## Mucoidy inhibitor-like protein (CTHT_0030960) in Chaetomium thermophilum

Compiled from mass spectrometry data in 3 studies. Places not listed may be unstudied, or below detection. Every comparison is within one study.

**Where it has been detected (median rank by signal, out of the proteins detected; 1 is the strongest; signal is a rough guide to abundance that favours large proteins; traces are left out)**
cultured cells [#1500 of 5000 (1 study)]
mycelium [#2400 of 3700 (1 study)]

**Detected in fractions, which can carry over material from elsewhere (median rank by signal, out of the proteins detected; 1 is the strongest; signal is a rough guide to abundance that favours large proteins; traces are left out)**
cultured cells, high-molecular-weight SEC fractions [#860 of 3000 (1 study)]